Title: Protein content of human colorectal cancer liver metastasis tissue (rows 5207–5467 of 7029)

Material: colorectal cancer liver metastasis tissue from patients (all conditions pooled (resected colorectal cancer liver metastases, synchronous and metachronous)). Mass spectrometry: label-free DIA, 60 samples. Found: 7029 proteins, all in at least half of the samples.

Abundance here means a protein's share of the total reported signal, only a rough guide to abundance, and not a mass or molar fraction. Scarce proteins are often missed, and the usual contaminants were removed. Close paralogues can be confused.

gene,accession,description,share (ppm),found in
SARG,Q9BW04,Specifically androgen-regulated gene protein,13,49/60
DHPS,P49366,Deoxyhypusine synthase,13,48/60
ERGIC2,Q96RQ1,Endoplasmic reticulum-Golgi intermediate compartment protein 2,13,58/60
MLKL,Q8NB16,Mixed lineage kinase domain-like protein,13,56/60
GTF2H1,P32780,General transcription factor IIH subunit 1,13,39/60
ME3,Q16798,"NADP-dependent malic enzyme, mitochondrial",13,50/60
VNN2,O95498,Pantetheine hydrolase VNN2,13,36/60
MORC2,Q9Y6X9,ATPase MORC2,13,52/60
RPS4Y1,P22090,"Small ribosomal subunit protein eS4, Y isoform 1",13,35/60
RANBP9,Q96S59,Ran-binding protein 9,13,56/60
DMAC1,Q96GE9,Distal membrane-arm assembly complex protein 1,13,55/60
DDX49,Q9Y6V7,Probable ATP-dependent RNA helicase DDX49,13,47/60
RBM34,P42696,RNA-binding protein 34,13,52/60
EXD2,Q9NVH0,Exonuclease 3'-5' domain-containing protein 2,13,49/60
EPB41L4B,Q9H329,Band 4.1-like protein 4B,13,32/60
PPP4R1,Q8TF05,Serine/threonine-protein phosphatase 4 regulatory subunit 1,13,60/60
CEMIP,Q8WUJ3,Cell migration-inducing and hyaluronan-binding protein,13,42/60
FPR3,P25089,N-formyl peptide receptor 3,13,54/60
MATN2,O00339,Matrilin-2,13,51/60
TOE1,Q96GM8,Target of EGR1 protein 1,13,54/60
CNOT11,Q9UKZ1,CCR4-NOT transcription complex subunit 11,13,58/60
ERBB2,P04626,Receptor tyrosine-protein kinase erbB-2,13,56/60
BCAP29,Q9UHQ4,B-cell receptor-associated protein 29,13,60/60
MTFMT,Q96DP5,"Methionyl-tRNA formyltransferase, mitochondrial",13,53/60
SIRT6,Q8N6T7,NAD-dependent protein deacylase sirtuin-6,13,46/60
EXOSC3,Q9NQT5,Exosome complex component RRP40,13,50/60
TMEM68,Q96MH6,DGAT1/2-independent enzyme synthesizing storage lipids,13,55/60
IL1RN,P18510,Interleukin-1 receptor antagonist protein,13,43/60
MFAP1,P55081,Microfibrillar-associated protein 1,13,54/60
IRS2,Q9Y4H2,Insulin receptor substrate 2,13,46/60
TRIM22,Q8IYM9,E3 ubiquitin-protein ligase TRIM22,13,53/60
TRAPPC11,Q7Z392,Trafficking protein particle complex subunit 11,13,57/60
BLOC1S5,Q8TDH9,Biogenesis of lysosome-related organelles complex 1 subunit 5,13,53/60
ATXN3/ATXN3L,P54252,Ataxin-3,13,59/60
CALCOCO2,Q13137,Calcium-binding and coiled-coil domain-containing protein 2,13,57/60
SLC25A33,Q9BSK2,Solute carrier family 25 member 33,13,42/60
POLR3C,Q9BUI4,DNA-directed RNA polymerase III subunit RPC3,13,54/60
CPA3,P15088,Mast cell carboxypeptidase A,13,44/60
PGM5,Q15124,Phosphoglucomutase-like protein 5,13,47/60
GRAMD4,Q6IC98,GRAM domain-containing protein 4,13,60/60
GNL2,Q13823,Nucleolar GTP-binding protein 2,13,57/60
ZNF687,Q8N1G0,Zinc finger protein 687,13,54/60
TRUB1,Q8WWH5,Pseudouridylate synthase TRUB1,13,52/60
TNS2,Q63HR2,Tensin-2,13,53/60
MTIF3,Q9H2K0,"Translation initiation factor IF-3, mitochondrial",13,53/60
NDUFV3,P56181,"NADH dehydrogenase [ubiquinone] flavoprotein 3, mitochondrial",13,40/60
DCP1A,Q9NPI6,mRNA-decapping enzyme 1A,13,54/60
NSUN5,Q96P11,28S rRNA (cytosine-C(5))-methyltransferase,13,55/60
FAM210B,Q96KR6,"Protein FAM210B, mitochondrial",13,49/60
FBXL18,Q96ME1,F-box/LRR-repeat protein 18,13,53/60
RPRD1A,Q96P16,Regulation of nuclear pre-mRNA domain-containing protein 1A,13,57/60
TAPT1,Q6NXT6,Transmembrane anterior posterior transformation protein 1 homolog,13,59/60
FAM20B,O75063,Glycosaminoglycan xylosylkinase,13,57/60
SLC38A7,Q9NVC3,Sodium-coupled neutral amino acid transporter 7,13,56/60
PPP1R14B,Q96C90,Protein phosphatase 1 regulatory subunit 14B,13,48/60
MLF2,Q15773,Myeloid leukemia factor 2,13,56/60
PTPN2,P17706,Tyrosine-protein phosphatase non-receptor type 2,13,58/60
FYTTD1,Q96QD9,UAP56-interacting factor,13,58/60
PDZD11,Q5EBL8,PDZ domain-containing protein 11,13,53/60
AKAP9,Q99996,A-kinase anchor protein 9,13,58/60
MAP4K5,Q9Y4K4,Mitogen-activated protein kinase kinase kinase kinase 5,13,57/60
HRAS,P01112,GTPase HRas,13,52/60
HMGN5,P82970,High mobility group nucleosome-binding domain-containing protein 5,13,54/60
RBPJL/RBPJ,Q9UBG7,Recombining binding protein suppressor of hairless-like protein,13,51/60
ACSM5,Q6NUN0,"Acyl-coenzyme A synthetase ACSM5, mitochondrial",13,34/60
SCFD2,Q8WU76,Sec1 family domain-containing protein 2,13,58/60
SRA1,Q9HD15,Steroid receptor RNA activator 1,13,56/60
RB1CC1,Q8TDY2,RB1-inducible coiled-coil protein 1,13,54/60
VPS13A,Q96RL7,Intermembrane lipid transfer protein VPS13A,13,59/60
RNF149,Q8NC42,E3 ubiquitin-protein ligase RNF149,13,47/60
ITFG1,Q8TB96,T-cell immunomodulatory protein,13,57/60
USP19,O94966,Ubiquitin carboxyl-terminal hydrolase 19,13,57/60
PHAX,Q9H814,Phosphorylated adapter RNA export protein,13,48/60
SIRT3,Q9NTG7,"NAD-dependent protein deacetylase sirtuin-3, mitochondrial",13,55/60
TLR2,O60603,Toll-like receptor 2,13,52/60
RPP40,O75818,Ribonuclease P protein subunit p40,13,42/60
TAF7,Q15545,Transcription initiation factor TFIID subunit 7,13,49/60
TFB2M,Q9H5Q4,"Dimethyladenosine transferase 2, mitochondrial",13,54/60
PIP4K2B,P78356,Phosphatidylinositol 5-phosphate 4-kinase type-2 beta,13,58/60
SCAF8,Q9UPN6,SR-related and CTD-associated factor 8,13,50/60
SATB2,Q9UPW6,DNA-binding protein SATB2,13,42/60
ZFYVE19,Q96K21,Abscission/NoCut checkpoint regulator,13,47/60
CCDC12,Q8WUD4,Coiled-coil domain-containing protein 12,13,50/60
S100A14,Q9HCY8,Protein S100-A14,13,50/60
MMGT1,Q8N4V1,ER membrane protein complex subunit 5,13,49/60
DDX51,Q8N8A6,ATP-dependent RNA helicase DDX51,13,53/60
SLC6A6,P31641,Sodium- and chloride-dependent taurine transporter,13,50/60
PPP2R5C,Q13362,Serine/threonine-protein phosphatase 2A 56 kDa regulatory subunit gamma isoform,13,56/60
PARP10,Q53GL7,Protein mono-ADP-ribosyltransferase PARP10,13,60/60
ANKRD17,O75179,Ankyrin repeat domain-containing protein 17,13,57/60
COLEC11,Q9BWP8,Collectin-11,13,51/60
TPK1,Q9H3S4,Thiamine pyrophosphokinase 1,13,51/60
SLC12A9,Q9BXP2,Solute carrier family 12 member 9,13,56/60
PDSS2,Q86YH6,All trans-polyprenyl-diphosphate synthase PDSS2,13,45/60
SCAMP1,O15126,Secretory carrier-associated membrane protein 1,13,57/60
MRPL30,Q8TCC3,Large ribosomal subunit protein uL30m,13,53/60
PDZK1/PDZK1P1,Q5T2W1,Na(+)/H(+) exchange regulatory cofactor NHE-RF3,13,35/60
NGLY1,Q96IV0,Peptide-N(4)-(N-acetyl-beta-glucosaminyl)asparagine amidase,13,54/60
SRXN1,Q9BYN0,Sulfiredoxin-1,13,54/60
TEAD1/TEAD3/TEAD4,P28347,Transcriptional enhancer factor TEF-1,13,55/60
ARMH3,Q5T2E6,Armadillo-like helical domain-containing protein 3,13,58/60
ITGA11,Q9UKX5,Integrin alpha-11,13,48/60
YTHDF2,Q9Y5A9,YTH domain-containing family protein 2,13,55/60
NISCH,Q9Y2I1,Nischarin,13,57/60
CWC27,Q6UX04,Spliceosome-associated protein CWC27 homolog,13,51/60
ANKRD27,Q96NW4,Ankyrin repeat domain-containing protein 27,13,49/60
ALG13,Q9NP73,UDP-N-acetylglucosamine transferase subunit ALG13,13,57/60
LIMD1,Q9UGP4,LIM domain-containing protein 1,13,54/60
TECPR2,O15040,Tectonin beta-propeller repeat-containing protein 2,13,36/60
RPP14,O95059,Ribonuclease P protein subunit p14,13,53/60
N4BP1,O75113,NEDD4-binding protein 1,13,52/60
NOP14,P78316,Nucleolar protein 14,13,53/60
CPXM1,Q96SM3,Probable carboxypeptidase X1,13,49/60
STARD7,Q9NQZ5,"StAR-related lipid transfer protein 7, mitochondrial",13,58/60
TNFSF13,O75888,Tumor necrosis factor ligand superfamily member 13,13,49/60
RAB2B,Q8WUD1,Ras-related protein Rab-2B,13,59/60
PCSK9,Q8NBP7,Proprotein convertase subtilisin/kexin type 9,13,37/60
SRBD1,Q8N5C6,S1 RNA-binding domain-containing protein 1,13,56/60
YIF1B,Q5BJH7,Protein YIF1B,13,58/60
HGFAC,Q04756,Hepatocyte growth factor activator serine protease,13,52/60
LRSAM1,Q6UWE0,E3 ubiquitin-protein ligase LRSAM1,13,55/60
KDM5C,P41229,Lysine-specific demethylase 5C,13,51/60
PXMP4,Q9Y6I8,Peroxisomal membrane protein 4,13,53/60
LEO1,Q8WVC0,RNA polymerase-associated protein LEO1,13,55/60
ITGA4,P13612,Integrin alpha-4,13,51/60
ADIPOQ,Q15848,Adiponectin,13,55/60
MACC1,Q6ZN28,Metastasis-associated in colon cancer protein 1,13,43/60
TMC5,Q6UXY8,Transmembrane channel-like protein 5,13,46/60
NGDN,Q8NEJ9,Neuroguidin,13,54/60
TRIM65,Q6PJ69,E3 ubiquitin-protein ligase TRIM65,13,55/60
TPRG1L,Q5T0D9,Tumor protein p63-regulated gene 1-like protein,13,54/60
CYP2C8,P10632,Cytochrome P450 2C8,13,36/60
PALM3,A6NDB9,Paralemmin-3,13,41/60
STX8,Q9UNK0,Syntaxin-8,13,57/60
TRIO,O75962,Triple functional domain protein,12,55/60
GLYCTK,Q8IVS8,Glycerate kinase,12,42/60
FBXO3,Q9UK99,F-box only protein 3,12,60/60
SPON2,Q9BUD6,Spondin-2,12,40/60
ALG14,Q96F25,UDP-N-acetylglucosamine transferase subunit ALG14,12,53/60
AMFR,Q9UKV5,E3 ubiquitin-protein ligase AMFR,12,52/60
MTR,Q99707,Methionine synthase,12,48/60
ARSD,P51689,Arylsulfatase D,12,55/60
MDN1,Q9NU22,Midasin,12,52/60
PHF3,Q92576,PHD finger protein 3,12,57/60
PANK1,Q8TE04,Pantothenate kinase 1,12,47/60
PCYOX1L,Q8NBM8,Prenylcysteine oxidase 1-like,12,54/60
TBC1D10C,Q8IV04,Carabin,12,48/60
TK1,P04183,"Thymidine kinase, cytosolic",12,41/60
CCDC127,Q96BQ5,Coiled-coil domain-containing protein 127,12,57/60
IYD,Q6PHW0,Iodotyrosine deiodinase 1,12,37/60
SPAG1,Q07617,Sperm-associated antigen 1,12,43/60
MTMR6,Q9Y217,"Phosphatidylinositol-3,5-bisphosphate 3-phosphatase MTMR6",12,56/60
NME6,O75414,Nucleoside diphosphate kinase 6,12,54/60
MYO1A,Q9UBC5,Unconventional myosin-Ia,12,43/60
TOP3B,O95985,DNA topoisomerase 3-beta-1,12,51/60
MFAP5,Q13361,Microfibrillar-associated protein 5,12,39/60
SLC41A3,Q96GZ6,Solute carrier family 41 member 3,12,58/60
RBM19,Q9Y4C8,Probable RNA-binding protein 19,12,54/60
PPP1R3D,O95685,Protein phosphatase 1 regulatory subunit 3D,12,48/60
PHC2,Q8IXK0,Polyhomeotic-like protein 2,12,51/60
SLC20A2,Q08357,Sodium-dependent phosphate transporter 2,12,50/60
DYM,Q7RTS9,Dymeclin,12,54/60
CD300A,Q9UGN4,CMRF35-like molecule 8,12,53/60
ERCC2,P18074,General transcription and DNA repair factor IIH helicase subunit XPD,12,57/60
GEMIN4,P57678,Gem-associated protein 4,12,52/60
ADAMTSL4,Q6UY14,ADAMTS-like protein 4,12,48/60
TIMM8A,O60220,Mitochondrial import inner membrane translocase subunit Tim8 A,12,36/60
TACC2,O95359,Transforming acidic coiled-coil-containing protein 2,12,44/60
ZNF428,Q96B54,Zinc finger protein 428,12,51/60
RAF1,P04049,RAF proto-oncogene serine/threonine-protein kinase,12,51/60
RWDD4,Q6NW29,RWD domain-containing protein 4,12,55/60
NCDN,Q9UBB6,Neurochondrin,12,56/60
DHX35,Q9H5Z1,Probable ATP-dependent RNA helicase DHX35,12,42/60
QRSL1,Q9H0R6,"Glutamyl-tRNA(Gln) amidotransferase subunit A, mitochondrial",12,47/60
NTM,Q9P121,Neurotrimin,12,38/60
NEO1,Q92859,Neogenin,12,59/60
TSR2,Q969E8,Pre-rRNA-processing protein TSR2 homolog,12,46/60
FHIP1B,Q8N612,FHF complex subunit HOOK-interacting protein 1B,12,57/60
WDR45,Q9Y484,WD repeat domain phosphoinositide-interacting protein 4,12,52/60
TCAF1,Q9Y4C2,TRPM8 channel-associated factor 1,12,51/60
FAM120B,Q96EK7,Constitutive coactivator of peroxisome proliferator-activated receptor gamma,12,57/60
TRIM27,P14373,Zinc finger protein RFP,12,52/60
COMMD9,Q9P000,COMM domain-containing protein 9,12,56/60
TTYH3,Q9C0H2,Protein tweety homolog 3,12,55/60
BCAS3,Q9H6U6,BCAS3 microtubule associated cell migration factor,12,58/60
TTC39B,Q5VTQ0,Tetratricopeptide repeat protein 39B,12,55/60
TASOR,Q9UK61,Protein TASOR,12,49/60
PREPL,Q4J6C6,Prolyl endopeptidase-like,12,52/60
MTA3,Q9BTC8,Metastasis-associated protein MTA3,12,49/60
BNIP1,Q12981,Vesicle transport protein SEC20,12,51/60
MMP19,Q99542,Matrix metalloproteinase-19,12,37/60
ECSIT,Q9BQ95,"Evolutionarily conserved signaling intermediate in Toll pathway, mitochondrial",12,44/60
MRPL34,Q9BQ48,Large ribosomal subunit protein bL34m,12,48/60
SGCD,Q92629,Delta-sarcoglycan,12,50/60
LPCAT4,Q643R3,Lysophospholipid acyltransferase LPCAT4,12,51/60
TRMT1L,Q7Z2T5,tRNA (guanine(27)-N(2))-dimethyltransferase,12,57/60
ORC2,Q13416,Origin recognition complex subunit 2,12,46/60
PPHLN1,Q8NEY8,Periphilin-1,12,49/60
FARS2,O95363,"Phenylalanine--tRNA ligase, mitochondrial",12,53/60
EVI2B,P34910,Protein EVI2B,12,56/60
SRPX,P78539,Sushi repeat-containing protein SRPX,12,43/60
INTS10,Q9NVR2,Integrator complex subunit 10,12,55/60
FAM118B,Q9BPY3,Protein FAM118B,12,53/60
MED16,Q9Y2X0,Mediator of RNA polymerase II transcription subunit 16,12,47/60
CLN6,Q9NWW5,Ceroid-lipofuscinosis neuronal protein 6,12,47/60
NUDT12,Q9BQG2,NAD-capped RNA hydrolase NUDT12,12,48/60
GOLGA8CP,A6NN73,Golgin subfamily A member 8C,12,43/60
ANAPC1,Q9H1A4,Anaphase-promoting complex subunit 1,12,57/60
TXNIP,Q9H3M7,Thioredoxin-interacting protein,12,47/60
C9orf78,Q9NZ63,Splicing factor C9orf78,12,36/60
ATRX,P46100,Transcriptional regulator ATRX,12,55/60
BAD,Q92934,Bcl2-associated agonist of cell death,12,53/60
RSF1,Q96T23,Remodeling and spacing factor 1,12,52/60
PRG3,Q9Y2Y8,Proteoglycan 3,12,31/60
ACACB,O00763,Acetyl-CoA carboxylase 2,12,41/60
ZMYM3,Q14202,Zinc finger MYM-type protein 3,12,54/60
ZNF706,Q9Y5V0,Zinc finger protein 706,12,34/60
MT-ATP8,P03928,ATP synthase F(0) complex subunit 8,12,41/60
COQ4,Q9Y3A0,"Ubiquinone biosynthesis protein COQ4 homolog, mitochondrial",12,40/60
PUM2,Q8TB72,Pumilio homolog 2,12,56/60
PDCD2L,Q9BRP1,Programmed cell death protein 2-like,12,35/60
TRAPPC10,P48553,Trafficking protein particle complex subunit 10,12,55/60
RASA2,Q15283,Ras GTPase-activating protein 2,12,52/60
TMEM222,Q9H0R3,Transmembrane protein 222,12,59/60
COL23A1,Q86Y22,Collagen alpha-1(XXIII) chain,12,35/60
UXT,Q9UBK9,Protein UXT,12,49/60
AKT1S1,Q96B36,Proline-rich AKT1 substrate 1,12,53/60
BUD23,O43709,18S rRNA (guanine-N(7))-methyltransferase,12,52/60
AMDHD1,Q96NU7,Probable imidazolonepropionase,12,36/60
NSA2,O95478,Ribosome biogenesis protein NSA2 homolog,12,38/60
CBLB,Q13191,E3 ubiquitin-protein ligase CBL-B,12,40/60
PTX3,P26022,Pentraxin-related protein PTX3,12,47/60
LUC7L,Q9NQ29,Putative RNA-binding protein Luc7-like 1,12,59/60
POGLUT2,Q6UW63,Protein O-glucosyltransferase 2,12,56/60
PEX1,O43933,Peroxisomal ATPase PEX1,12,53/60
DNAJA4,Q8WW22,DnaJ homolog subfamily A member 4,12,47/60
IGFBP4,P22692,Insulin-like growth factor-binding protein 4,12,45/60
EXT2,Q93063,Exostosin-2,12,50/60
MXRA7,P84157,Matrix-remodeling-associated protein 7,12,45/60
EPB41L5,Q9HCM4,Band 4.1-like protein 5,12,55/60
TMEM87B,Q96K49,Transmembrane protein 87B,12,57/60
FCAR,P24071,Immunoglobulin alpha Fc receptor,12,39/60
HID1,Q8IV36,Protein HID1,12,49/60
PRKCI,P41743,Protein kinase C iota type,12,47/60
UGGT2,Q9NYU1,UDP-glucose:glycoprotein glucosyltransferase 2,12,56/60
GLT8D1,Q68CQ7,Glycosyltransferase 8 domain-containing protein 1,12,59/60
AGO3,Q9H9G7,Protein argonaute-3,12,58/60
PSTPIP2,Q9H939,Proline-serine-threonine phosphatase-interacting protein 2,12,56/60
ARHGAP5,Q13017,Rho GTPase-activating protein 5,12,53/60
KIF3A,Q9Y496,Kinesin-like protein KIF3A,12,49/60
NAA16,Q6N069,"N-alpha-acetyltransferase 16, NatA auxiliary subunit",12,53/60
BRD1,O95696,Bromodomain-containing protein 1,12,48/60
DYNLT1,P63172,Dynein light chain Tctex-type 1,12,53/60
KLC2,Q9H0B6,Kinesin light chain 2,12,52/60
ALG12,Q9BV10,"Dol-P-Man:Man(7)GlcNAc(2)-PP-Dol alpha-1,6-mannosyltransferase",12,48/60
SLC38A10,Q9HBR0,Solute carrier family 38 member 10,12,55/60
SMG8,Q8ND04,Nonsense-mediated mRNA decay factor SMG8,12,56/60
ZNFX1,Q9P2E3,NFX1-type zinc finger-containing protein 1,12,57/60
MRPL42,Q9Y6G3,Large ribosomal subunit protein mL42,12,51/60
TCEAL3/TCEAL5,Q969E4,Transcription elongation factor A protein-like 3,12,53/60
CEP170,Q5SW79,Centrosomal protein of 170 kDa,12,53/60